## Gallus gallus Mitogen-activated protein kinase kinase kinase kinase 4 (MAP4K4) [A0A8V0YKK3]

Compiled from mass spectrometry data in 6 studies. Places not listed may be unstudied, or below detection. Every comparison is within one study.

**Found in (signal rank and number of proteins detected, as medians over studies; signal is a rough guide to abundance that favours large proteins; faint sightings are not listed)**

- brain: no. 610 of 6300 (1 study)
- embryonic fibroblasts: no. 1100 of 2300 (1 study)
- chondrogenic micromass culture: no. 1900 of 5900 (1 study)
- midbrain: no. 2600 of 5800 (1 study)
- bursa of Fabricius (Gallus gallus with Reticuloendotheliosis virus): no. 2900 of 5600 (1 study)

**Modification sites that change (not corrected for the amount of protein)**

- S610 phosphorylation (A0A1D5P0Y7): 4 h incubation at 37.8 °C vs diapause, in chicken embryos (blastoderm): 1.5x higher (n=3)